**Mus musculus Dihydropyrimidinase (Dpys)**

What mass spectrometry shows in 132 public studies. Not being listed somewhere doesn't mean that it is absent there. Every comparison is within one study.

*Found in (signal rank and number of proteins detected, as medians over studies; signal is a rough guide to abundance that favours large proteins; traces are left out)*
  liver [rank 290 of 4400 (98 studies, middle half 200 to 410)]
  hepatocytes [rank 530 of 3900 (5 studies, 200 to 1600)]
  primary hepatocytes [rank 790 of 4900 (2 studies, 440 to 1100)]
  blood myeloid cells [rank 1400 of 6000 (1 study)]
  kidney [rank 2500 of 5500 (12 studies, middle half 2000 to 2700)]
  kidney tubules [rank 2700 of 6100 (2 studies, 2500 to 3000)]
  primary neurons [rank 3700 of 9200 (1 study)]
  cardiomyocytes [rank 3100 of 5500 (1 study)]
  heart [rank 3100 of 4500 (1 study)]
  subcutaneous adipose tissue [rank 4700 of 8700 (1 study)]
  visceral adipose tissue [rank 5200 of 8700 (1 study)]
  brain [rank 5800 of 9900 (1 study)]

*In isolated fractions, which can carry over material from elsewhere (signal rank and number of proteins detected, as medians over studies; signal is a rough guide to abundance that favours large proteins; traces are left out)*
  liver, post-nuclear supernatant [rank 76 of 3800 (1 study)]
  liver, cytoplasm [rank 180 of 6600 (1 study)]
  liver, extracellular vesicles [rank 95 of 1400 (1 study)]
  primary hepatocytes, culture medium [rank 260 of 2900 (1 study)]
  liver, membranes [rank 340 of 3500 (1 study)]
  primary hepatocytes, insoluble fraction [rank 390 of 2200 (1 study)]
  liver, mitochondria [rank 780 of 2700 (1 study)]

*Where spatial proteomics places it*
  cytoplasm [liver]

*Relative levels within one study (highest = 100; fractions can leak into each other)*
  liver 100, kidney 13, brain 6
  liver 100, brain 14, kidney 12
  liver 100
  dorsal spinal cord 100, dorsal root ganglion 22
  fractions of 4T1 cells: blebbisomes 100, small extracellular vesicles 19

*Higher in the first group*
  5 days after Trypanosoma brucei brucei infection vs before infection, in haptoglobin-knockout mice — blood plasma of haptoglobin-knockout mice — quantified only in Hp-/-, infected (n=4)
  NPLC0393 vs no NPLC0393, both with CCl4 — liver of male C57BL/6 mice — 1.4-fold (n=3)
  4 weeks vs 1 week of age — liver of C57BL/6J mice — 1.6-fold (n=10)

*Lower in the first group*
  liver-specific Uox knockout vs control — kidney of mice with hepatocyte-specific Uox deletion and control mice — 1.5-fold (n=6)
  DEN-induced tumor vs saline-treated liver — mitochondria isolated from liver of adult C3H/HeJ mice — 2.4-fold (n=8)
  Apc/Smad4 intestinal cancer cachexia vs wild-type littermates, females — liver of C57BL/6N-background mice — 1.5-fold (n=2)
  SEKI melanoma xenograft cachexia vs tumour-free controls, females — liver of BALB/c nude mice — 1.7-fold (n=2)
  CDAHFD vs regular chow — liver of mice — 1.6-fold (n=6)
  CCl4 vs olive oil control — liver of male C57BL/6 mice — 1.4-fold (n=3)
  MYC-driven hepatocellular carcinoma (MYC on) vs normal liver (MYC off) — liver of LAP-tTA/tetO-MYC mice — 6.2-fold (n=9)
  hepatocyte Tsc1 knockout with RagA GTP vs wild type — livers of adult female mice after 24 h fasting — 2-fold (n=4)
  Suox knockout vs wild type — liver of mice — 1.9-fold (n=5)
  liver-specific Lonp1 knockout vs wild type — liver of mice — 4.6-fold (n=3)
  long-acting glucagon analogue vs vehicle, chow diet — liver of mice — 2.2-fold (n=4)

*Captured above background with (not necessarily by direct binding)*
  anti-CerS2 immunoprecipitation from wild-type vs CerS2-null liver — anti-CerS2 immunoprecipitates from liver of mice — 2.1-fold (n=9)

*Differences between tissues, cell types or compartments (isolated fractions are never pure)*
  dorsal spinal cord vs dorsal root ganglia — Mus musculus — 4.6-fold higher (n=6)
  kidney vs liver — Mus musculus ribosomes — quantified only in Liver (n=4)
  kidney vs brain — Mus musculus — 2-fold higher (n=2)
  kidney vs liver, ZT4 — Mus musculus nuclear extract — 5.1-fold lower (n=3)
  kidney vs liver, ZT7 — Mus musculus nuclear extract — 4.2-fold lower (n=3)
  kidney vs liver, ZT10 — Mus musculus nuclear extract — 16-fold lower (n=3)
  liver vs brain — Mus musculus — 16-fold higher (n=2)
  liver vs brain — Mus musculus — 7.3-fold higher (n=2)